Title: Scd1 (Acyl-CoA desaturase 1), Mus musculus

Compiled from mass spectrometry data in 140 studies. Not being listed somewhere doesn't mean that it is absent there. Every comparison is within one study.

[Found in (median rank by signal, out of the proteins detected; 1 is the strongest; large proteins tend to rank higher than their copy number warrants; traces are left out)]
  visceral adipose tissue  rank 220 of 8700 (1 study)
  adipose tissue  rank 260 of 6500 (1 study)
  gonadal adipose tissue  rank 470 of 6400 (1 study)
  gonadal white adipocytes  rank 630 of 7600 (1 study)
  brown adipose tissue  rank 510 of 4600 (9 studies, middle half 450 to 1100)
  epididymal white adipose tissue  rank 730 of 6200 (3 studies, 360 to 760)
  subcutaneous white adipose tissue  rank 750 of 6100 (3 studies, 470 to 810)
  tendon  rank 800 of 3600 (1 study)
  3T3-L1 adipocytes  rank 650 of 2200 (1 study)
  subcutaneous adipose tissue  rank 1100 of 6200 (2 studies, 160 to 2000)
  liver  rank 1100 of 5100 (64 studies, middle half 830 to 1600)
  tenocytes  rank 1700 of 6200 (1 study)
  lymph node fibroblastic reticular cells  rank 1400 of 2800 (1 study)
  pancreatic cancer cells  rank 2200 of 7100 (1 study)
  aorta  rank 1800 of 4200 (2 studies, 1200 to 2300)
  hepatocytes  rank 2200 of 6600 (3 studies, 2000 to 2600)
  astrocytes  rank 2200 of 6100 (1 study)
  lung adenocarcinoma cells  rank 2200 of 5500 (1 study)
  posterior presomitic mesoderm  rank 2500 of 7400 (1 study)
  dorsal root ganglion  rank 2400 of 6600 (2 studies, 1800 to 3000)
  mammary xenograft tumor (Homo sapiens with Mus musculus)  rank 2700 of 8100 (1 study)
  NIH-3T3 cells  rank 2200 of 5400 (2 studies, 1700 to 2700)
  kidney  rank 2700 of 7300 (6 studies, 2100 to 5700)
  LM3 cells  rank 2500 of 5800 (1 study)
  fibroblasts  rank 3200 of 7900 (1 study)
  sciatic nerve  rank 3000 of 7000 (3 studies, 2400 to 3500)
  hepatoma cells  rank 3300 of 8600 (1 study)
  anterior presomitic mesoderm  rank 3100 of 7500 (1 study)
  neural stem cells  rank 2800 of 6000 (2 studies, 1500 to 4100)
  lung  rank 3300 of 7400 (6 studies, 1400 to 5200)
  C2C12 cells  rank 3300 of 7200 (1 study)
  somites  rank 3400 of 7500 (1 study)
  Hepa 1-6 cells  rank 3500 of 7800 (1 study)
  alveolar type 2 cells  rank 2500 of 3700 (1 study)
  brain  rank 4100 of 9200 (2 studies, 3500 to 4800)
  spleen B cells  rank 3400 of 5900 (2 studies)
  embryonic fibroblasts  rank 3800 of 6900 (4 studies, 1900 to 4200)
  CD8+ T cells  rank 4300 of 7900 (1 study)
  striatum  rank 4500 of 7800 (1 study)
  B cells  rank 4400 of 7500 (1 study)
  Th2 cells  rank 4300 of 7100 (1 study)
  embryonic stem cells  rank 4000 of 6100 (5 studies, 1100 to 5400)
  bone marrow  rank 4300 of 6200 (1 study)
  pluripotent stem cells  rank 4600 of 7000 (1 study)
  spleen  rank 5600 of 8800 (2 studies, 4800 to 6300)

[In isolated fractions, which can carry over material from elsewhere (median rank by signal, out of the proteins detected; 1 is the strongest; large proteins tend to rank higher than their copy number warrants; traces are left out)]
  brown adipocytes, mitochondria  rank 200 of 3200 (1 study)
  liver, membranes  rank 360 of 3500 (1 study)
  liver, nuclear extract  rank 640 of 6500 (1 study)
  gonadal white adipocytes, culture medium  rank 1100 of 6900 (1 study)
  brown adipose tissue, mitochondria  rank 880 of 4300 (1 study)
  liver, cytoplasm  rank 1200 of 6600 (1 study)

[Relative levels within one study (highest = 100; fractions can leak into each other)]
  liver 100, brain 9, kidney 7
  liver 100, kidney 20, brain 15
  subcutaneous white adipose tissue 100, gonadal adipose tissue 97, liver 11, lung 8, down to bone marrow 5
  dorsal root ganglion 100, dorsal spinal cord 55, paw skin 39, sciatic nerve 36
  fractions of neural stem cells: whole 100, nucleus 44

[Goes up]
  splenic follicular B cells from mice, sorted and activated in culture with anti-IgM and IL-4 for 24 h; Myc knockout vs control: 1.9x (n=3)
  primary B cells from mouse lymph nodes, activated in culture; LPS + IL-4 stimulation vs naive: 6.7x (n=3)
  CD19+ B cells sorted from lymph nodes of adult C57BL/6 mice; LPS and IL-4 (24 h) vs naive: 1.8x (n=3)
  tibial bone marrow of adult male C57BL/6JCrl mice; adenine-induced chronic kidney disease vs control diet, both vehicle-treated: 2.7x (n=5)
  cultured Kras-driven mouse cancer cells (PMXS vector control line); 24 h starvation vs untreated: 1.5x (n=3)
  primary CD4+ T cells from mice transduced with a Foxk1 vector vs primary CD4+ T cells from mice transduced with an empty vector; FOXK1 overexpression vs empty vector, both activated with CD3/CD28 for 48 h: 1.6x (n=4)
  small intestinal organoids from VillinCreER T2 Cdk8 flox/flox Cdk19 knockout mice; 4-OHT-induced Cdk8 deletion (Cdk8/19 knockout) vs ethanol vehicle: 2.1x (n=3)
  mitochondria isolated from liver of adult C3H/HeJ mice; DEN-induced tumor vs nontumor tissue of DEN-treated mice: 2.4x (n=9)
  liver of BALB/c nude mice; SEKI melanoma xenograft cachexia vs tumour-free controls, males: 2.8x (n=2)
  liver of mice; Coasy ASO vs control ASO, both on CDAHFD: 15x (n=6)
  liver of mice; 2% cholesterol vs none, both Coasy ASO on CDAHFD: 4x (n=6)
  liver tissue of adult male C57BL/6N mice on a chow diet; IMT vs vehicle, both on a chow diet: 1.5x (n=3)
  ultrapure mitochondria isolated from liver of adult male C57BL/6N mice on a chow diet; IMT vs vehicle, both on a chow diet: 1.9x (n=3)
  liver of female Lal-/- (lysosomal acid lipase-deficient) mice; lanifibranor (30 mg/kg, 21 days) vs vehicle: 3.6x (n=4)
  peptidisc membrane protein library from liver of mice; high-fat diet with ethanol in drinking water vs untreated: 2.6x (n=3)
  liver of Ldlr-deficient mice; high-fat diet vs regular chow diet, 3 months: 4.6x (n=6)
  liver of Ldlr-deficient mice; high-fat diet vs regular chow diet, 6 months: 4.8x (n=6)
  liver of mice; long-acting glucagon analogue vs vehicle, chow diet: 1.7x (n=4)
  mouse mIMCD3 inner medullary collecting duct cells; Fbxw7 knockout vs wild type: 1.6x (n=6)
  back skin of adult mice; zileuton vs vehicle gel, both with imiquimod: 1.9x (n=6)
  spleen of C57BL/6J mice; 4 weeks vs 1 week of age: 2.9x (n=10)
  subcutaneous white adipose tissue of male C57BL/6J mice; cold (5 °C) vs thermoneutral (30 °C), 3 weeks: 3.9x (n=5)
  white adipose tissue of mice; 5% protein vs 20% protein diet, both high-carbohydrate, wild type: 2.2x (n=4)

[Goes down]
  3T3-L1 adipocytes differentiated in culture; Lactobacillus reuteri lysate vs untreated, day 8 of differentiation: 6.6x (n=4)
  splenic B cells from Cd23-cre mice activated for 24 h on CD40L-expressing feeder cells with IL-4; Eif4a1 knockout vs wild type: 5.5x (n=3)
  primary B cells from mouse lymph nodes, activated in culture; rapamycin vs no rapamycin, both with anti-IgM + anti-CD40 + IL-4: 2.6x (n=3)
  primary B cells from mouse lymph nodes; MYCi361 vs untreated, both activated: 1.7x (n=3)
  interscapular brown adipose tissue of mice; high-fat diet vs normal chow diet: 1.8x (n=4)
  brown adipose tissue of mice; 12 weeks high-fat diet vs chow diet, in wild type: 4.5x (n=4)
  epididymal visceral white adipose tissue of mice; 8 weeks high-fat diet vs 8 weeks regular chow: 2.9x (n=5)
  epididymal visceral white adipose tissue of mice; 4 weeks high-fat diet then 4 weeks chow vs 8 weeks regular chow: 2.7x (n=5)
  medium conditioned for 24 h by gonadal white adipose tissue adipocytes from high-fat-diet-fed mice; medium from Atg7 knockout adipocytes vs medium from wild type adipocytes, both on high-fat diet: 2.6x (n=4)
  liver of C57BL/6N-background mice; Apc/Smad4 intestinal cancer cachexia vs wild-type littermates, females: 1.4x (n=2)
  liver of C57BL/6N-background mice; Apc/Smad4 intestinal cancer cachexia vs wild-type littermates, males: 1.6x (n=2)
  liver of mice; CDAHFD vs regular chow: 90x (n=6)
  liver tissue of adult male C57BL/6N mice on a high-fat diet vs liver tissue of adult male C57BL/6N mice on a chow diet; high-fat diet vs chow diet, both vehicle-treated: 2.8x (n=3)
  ultrapure mitochondria isolated from liver of adult male C57BL/6N mice on a high-fat diet; IMT vs vehicle, both on a high-fat diet: 3x (n=3)
  ultrapure mitochondria isolated from liver of adult male C57BL/6N mice on a high-fat diet vs ultrapure mitochondria isolated from liver of adult male C57BL/6N mice on a chow diet; high-fat diet vs chow diet, both vehicle-treated: 5.6x (n=3)
  liver of aged male C57BL/6J mice; deprescribed polypharmacy vs continued polypharmacy: 2x (n=8)
  liver of mice; liver-specific Lonp1 knockout vs wild type: 10x (n=3)
  liver of male C57BL/6J mice; cold (5 °C) vs thermoneutral (30 °C), 3 weeks: 5.3x (n=8)
  liver of adult mice fed a high-fat, high-fructose, high-cholesterol (HFFC) diet; arachidonic acid-rich ARASCO oil diet vs standard HFFC diet, in Faah S268D knock-in mice: 2.2x (n=7)
  liver of mice; high-fat diet vs low-fat diet: 2.5x (n=5)
  primary hepatocytes isolated from liver of adult male C57BL/6NTac mice and 2D-cultured vs liver of adult male C57BL/6NTac mice; 24 h 2D culture of primary hepatocytes vs whole liver: quantified only in Liver (n=8)
  subcutaneous white adipose tissue of adult male C57BL/6 mice; high-fat diet vs control diet: 2x (n=6)
  visceral white adipose tissue of adult male C57BL/6 mice; high-fat diet vs control diet: 1.7x (n=6)

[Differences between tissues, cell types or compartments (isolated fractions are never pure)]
  Mus musculus; dorsal spinal cord vs dorsal root ganglia: 1.7x lower (n=6)
  Mus musculus nuclear extract; kidney vs liver, ZT4: 7x lower (n=3)
  Mus musculus nuclear extract; kidney vs liver, ZT7: 27x lower (n=3)
  Mus musculus nuclear extract; kidney vs liver, ZT10: 5.3x lower (n=3)
  Mus musculus; liver vs brain: 11x higher (n=2)
  Mus musculus; liver vs brain: 6.8x higher (n=2)
  Mus musculus nuclear extract; lung vs liver, ZT7: 12x lower (n=3)
  Mus musculus nuclear extract; lung vs liver, ZT10: 19x lower (n=3)
  mouse neural stem cells; nucleus vs whole cell input: 2.2x lower (n=4)
  soleus muscle of mice, dissected into parts; tendon vs central muscle: quantified only in tendon (n=4)
  soleus muscle of mice, dissected into parts; tendon vs muscle-tendon junction: 15x higher (n=4)